Neurospora crassa Hyaluronan/mRNA-binding protein domain-containing protein (NCU00225)

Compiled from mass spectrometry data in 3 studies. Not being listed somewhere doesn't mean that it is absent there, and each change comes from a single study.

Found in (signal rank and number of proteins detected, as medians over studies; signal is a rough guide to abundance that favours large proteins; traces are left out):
cultured cells; #120 of 3200 (2 studies, 110 to 140)
conidia; #140 of 3600 (1 study)
mycelium; #170 of 3600 (1 study)